Title: Mus musculus Ppif (Peptidyl-prolyl cis-trans isomerase F, mitochondrial) [Q99KR7] (entries 1 to 173 of 347)

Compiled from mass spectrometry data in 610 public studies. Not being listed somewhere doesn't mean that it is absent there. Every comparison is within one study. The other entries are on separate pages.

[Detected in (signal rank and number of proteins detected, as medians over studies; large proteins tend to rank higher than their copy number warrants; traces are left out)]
intestinal crypts — rank 180 of 4100 (1 study)
left ventricle — rank 260 of 4700 (6 studies, 180 to 1000)
cecal contents (microbial community with Mus musculus) — rank 200 of 1800 (1 study)
heart — rank 340 of 3300 (37 studies, middle half 240 to 410)
gastric epithelial cells — rank 390 of 4400 (1 study)
right ventricle — rank 420 of 4800 (4 studies, 200 to 1100)
adipose tissue — rank 520 of 6500 (1 study)
colon epithelial cells — rank 500 of 5800 (4 studies, 180 to 1300)
muscle-tendon junction — rank 400 of 3400 (1 study)
heart left ventricle — rank 400 of 2900 (7 studies, 200 to 550)
small intestine — rank 640 of 6900 (1 study)
cardiomyocytes — rank 310 of 1600 (4 studies, 200 to 570)
heart infarct border zone — rank 420 of 2900 (1 study)
left atrium — rank 570 of 5300 (2 studies, 540 to 600)
intestinal epithelial cells — rank 720 of 7300 (1 study)
CGR8 cells — rank 680 of 6000 (1 study)
colon epithelium (Mus musculus with Citrobacter rodentium) — rank 710 of 6300 (1 study)
right atrium — rank 700 of 5500 (2 studies, 580 to 810)
kidney tubules — rank 750 of 6100 (2 studies, 650 to 850)
brown adipose tissue — rank 610 of 3800 (12 studies, middle half 470 to 1000)
colon (Mus musculus with Citrobacter rodentium) — rank 700 of 4700 (1 study)
Purkinje cells — rank 580 of 2600 (1 study)
T cells — rank 920 of 6100 (3 studies, 400 to 1100)
diaphragm — rank 940 of 6100 (1 study)
pluripotent stem cells — rank 1000 of 7000 (1 study)
saliva — rank 650 of 2700 (1 study)
primary hepatocytes — rank 890 of 4900 (2 studies, 800 to 990)
skeletal muscle — rank 740 of 3300 (11 studies, middle half 590 to 1600)
blood progenitor cells — rank 1200 of 8300 (1 study)
soleus muscle — rank 930 of 4800 (5 studies, 800 to 2000)
muscle — rank 800 of 3500 (2 studies, 520 to 1100)
colon secretory progenitor cells — rank 460 of 1100 (1 study)
preCFU-E bone marrow progenitors — rank 940 of 4400 (1 study)
submandibular gland — rank 880 of 3900 (1 study)
sublingual gland — rank 900 of 3900 (1 study)
blood basophils — rank 900 of 3700 (1 study)
spermatogonia — rank 1200 of 5900 (2 studies, 760 to 1600)
LSK hematopoietic stem and progenitor cells — rank 590 of 1500 (1 study)
thalamus — rank 1500 of 8800 (1 study)
pancreatic epithelial cells — rank 1100 of 5400 (1 study)
kidney cortex — rank 640 of 1700 (1 study)
colon enterocytes — rank 610 of 1500 (1 study)
lineage-negative bone marrow cells — rank 1000 of 4000 (1 study)
preMegE bone marrow progenitors — rank 1000 of 4200 (1 study)
colon absorptive progenitor cells — rank 650 of 1600 (1 study)
kidney — rank 1200 of 5100 (25 studies, middle half 780 to 1200)
olfactory bulb — rank 1200 of 5200 (2 studies, 700 to 1600)
CD4+ T cells — rank 1400 of 7100 (7 studies, 750 to 1800)
liver — rank 1100 of 4800 (83 studies, middle half 870 to 1500)
tendon — rank 980 of 3600 (1 study)
hematopoietic progenitor cells — rank 1300 of 6600 (1 study)
bone marrow inflammatory monocytes — rank 1400 of 6700 (1 study)
intestinal organoids — rank 1100 of 4600 (3 studies, 870 to 1400)
Y1 cells — rank 990 of 3400 (1 study)
immortalized bone marrow-derived macrophages — rank 1100 of 4300 (4 studies, 790 to 2200)
cecum — rank 1100 of 4200 (1 study)
colon — rank 990 of 3300 (12 studies, middle half 650 to 1200)
lymph node T cells — rank 1500 of 7000 (1 study)
quadriceps muscle — rank 1000 of 3100 (3 studies, 400 to 1200)
Paneth cells — rank 1200 of 4600 (1 study)
BV-2 cells — rank 1400 of 6100 (4 studies, 1100 to 3500)
pancreas — rank 1500 of 7000 (3 studies, 890 to 2000)
Paneth cells (Mus musculus with Salmonella enterica) — rank 1300 of 4600 (1 study)
small intestine epithelium — rank 1200 of 4200 (2 studies, 1000 to 1400)
lung tumor — rank 1400 of 5500 (1 study)
N9 microglia — rank 1500 of 6300 (1 study)
sperm — rank 1200 of 4200 (3 studies, 750 to 2100)
colon crypt stem cells — rank 760 of 1600 (1 study)
proximal colon — rank 1500 of 5900 (1 study)
gastrocnemius muscle — rank 1100 of 3400 (5 studies, 690 to 1400)
forebrain — rank 1700 of 7600 (1 study)
intestine — rank 1500 of 6000 (4 studies, 900 to 2800)
skeletal muscle fibers — rank 810 of 1700 (2 studies, 760 to 860)
stomach — rank 1800 of 8000 (2 studies, 1600 to 1900)
IMG microglial cells — rank 1800 of 7700 (2 studies, 1500 to 2000)
ventral tegmental area — rank 1200 of 3200 (1 study)
colonic mucus — rank 820 of 1500 (1 study)
Ba/F3 cells — rank 1500 of 4900 (3 studies, 1300 to 1800)
late 2-cell embryo — rank 1500 of 5200 (2 studies, 1300 to 1700)
cerebellum — rank 1600 of 5700 (6 studies, 1400 to 1800)
oocytes — rank 1300 of 3600 (3 studies, 420 to 2200)
blastocyst — rank 1400 of 4400 (3 studies, 950 to 1800)
3T3-L1 adipocytes — rank 1000 of 2200 (1 study)
spleen — rank 1800 of 6800 (10 studies, middle half 1400 to 2500)
reticulocytes — rank 1100 of 2700 (1 study)
cultured hippocampal neurons — rank 1500 of 4400 (1 study)
thoracic aorta — rank 2000 of 7900 (1 study)
CD8+ T cells — rank 1800 of 6600 (13 studies, middle half 1300 to 2500)
Th2 cells — rank 1900 of 7200 (2 studies, 1700 to 2000)
hepatocytes — rank 1400 of 3900 (5 studies, 360 to 2000)
jejunum — rank 1600 of 5400 (3 studies, 1400 to 2100)
late 1-cell embryo — rank 1600 of 5200 (2 studies, 1500 to 1800)
dentate gyrus — rank 1400 of 3800 (2 studies, 820 to 1900)
frontal cortex — rank 1700 of 5400 (2 studies, 1500 to 1800)
cancer-associated fibroblasts — rank 1700 of 5500 (1 study)
cortical neurons — rank 1800 of 6000 (3 studies, 1300 to 3300)
osteoclasts — rank 1300 of 3400 (1 study)
extensor digitorum longus muscle — rank 1300 of 3400 (2 studies, 880 to 1800)
Neuro-2a cells — rank 2000 of 7200 (2 studies, 1900 to 2000)
morula — rank 1500 of 4300 (2 studies, 1500 to 1600)
distal colon — rank 1800 of 6000 (1 study)
prefrontal cortex — rank 1700 of 5600 (4 studies, 1400 to 2400)
cardiac outflow tract — rank 1900 of 6200 (1 study)
skin fibroblasts — rank 1700 of 5400 (1 study)
hippocampus — rank 1700 of 4800 (31 studies, middle half 1200 to 2100)
NSC-34 cells — rank 1900 of 6300 (1 study)
tibialis anterior muscle — rank 1200 of 2400 (2 studies, 830 to 1600)
GT1-7 cells — rank 1500 of 3700 (1 study)
Th17 cells — rank 1700 of 4600 (2 studies, 1500 to 1800)
mini-oocytes — rank 1900 of 6000 (1 study)
brain — rank 1900 of 5700 (32 studies, middle half 1300 to 2500)
marginal zone B cells — rank 1700 of 4900 (1 study)
splenic marginal zone B cells — rank 1700 of 4900 (1 study)
MII oocytes — rank 1900 of 5200 (2 studies, 1700 to 2000)
cerebral cortex — rank 2100 of 6500 (10 studies, middle half 1700 to 2600)
aorta — rank 1700 of 4200 (2 studies, 1200 to 2100)
neuroblastoma tumor — rank 2400 of 8200 (2 studies, 1600 to 3100)
LM3 cells — rank 2000 of 5800 (1 study)
fetal liver HSPCs — rank 1600 of 3800 (1 study)
spinal cord — rank 1500 of 3300 (5 studies, 820 to 2200)
hypothalamus — rank 1700 of 3900 (7 studies, 810 to 2600)
skin — rank 2000 of 5400 (2 studies, 1600 to 2400)
hepatoma cells — rank 2500 of 8600 (1 study)
immortalized macrophages — rank 1900 of 4900 (1 study)
motor cortex — rank 1200 of 2100 (1 study)
neural retina — rank 2000 of 5300 (1 study)
glomerulus — rank 2000 of 5100 (4 studies, 1500 to 2600)
striatum — rank 2100 of 5700 (7 studies, 910 to 2400)
cortex — rank 1800 of 4200 (3 studies, 1500 to 2400)
corpus callosum — rank 2000 of 5100 (2 studies, 460 to 3600)
flexor digitorum brevis muscle — rank 1200 of 1700 (1 study)
ovary — rank 2400 of 6900 (2 studies, 1600 to 3200)
reprogrammed hepatocytes — rank 1800 of 3800 (1 study)
natural killer cells — rank 2000 of 4600 (2 studies, 1900 to 2000)
MEF cells — rank 2100 of 5100 (1 study)
full-grown oocytes — rank 1800 of 3800 (2 studies)
subcutaneous adipose tissue — rank 2300 of 6200 (2 studies, 2000 to 2600)
visceral adipose tissue — rank 2300 of 6300 (2 studies, 1700 to 2900)
cytotoxic T cells — rank 2400 of 6600 (5 studies, 2000 to 2500)
pancreatic cancer organoids — rank 2100 of 5100 (1 study)
posterior presomitic mesoderm — rank 2500 of 7400 (1 study)
Hoxb8-FL cells — rank 1500 of 2600 (1 study)
B cells — rank 2300 of 6000 (3 studies, 1100 to 2500)
fibroblasts — rank 2400 of 6400 (2 studies, 2100 to 2700)
bone marrow — rank 1600 of 2600 (3 studies, 1500 to 2100)
retina — rank 2000 of 4400 (5 studies, 600 to 4100)
urine — rank 1400 of 2000 (1 study)
activated splenocytes — rank 2200 of 5000 (1 study)
primary myoblasts — rank 2000 of 4100 (1 study)
naive CD4+ T cells — rank 1700 of 3100 (1 study)
cortical cultures — rank 2100 of 4200 (1 study)
cortico-hippocampal neurons — rank 2000 of 4000 (1 study)
brain endothelial cells — rank 2200 of 4900 (4 studies, 1300 to 2900)
B16 cells — rank 2400 of 5600 (1 study)
anterior presomitic mesoderm — rank 2800 of 7500 (1 study)
lung neutrophils — rank 2000 of 3800 (1 study)
LLC cells — rank 2400 of 5500 (1 study)
MIN6 cells — rank 2500 of 5600 (2 studies, 1800 to 3200)
spleen T cells — rank 1900 of 3300 (1 study)
spleen B cells — rank 2600 of 5900 (2 studies, 2500 to 2600)
somites — rank 2900 of 7500 (1 study)
NIH-3T3 cells — rank 2700 of 6200 (4 studies, 2000 to 4500)
Hoxb8 progenitor cells — rank 2300 of 4800 (1 study)
embryonic stem cells — rank 2400 of 5000 (24 studies, middle half 1900 to 2800)
embryonic cerebral cortex — rank 2700 of 6200 (2 studies, 2100 to 3200)
gastruloids — rank 2400 of 5000 (1 study)
epididymal white adipose tissue — rank 2400 of 4800 (5 studies, 1400 to 3400)
medial prefrontal cortex — rank 1700 of 2400 (1 study)
dorsal root ganglion — rank 3100 of 7900 (3 studies, 2100 to 4000)
splenic red pulp macrophages — rank 2800 of 6400 (1 study)
embryonic fibroblasts — rank 2800 of 6700 (14 studies, middle half 2400 to 4200)
astrocytes — rank 2900 of 6800 (2 studies, 1300 to 4500)
small cell lung cancer cells — rank 2700 of 5700 (1 study)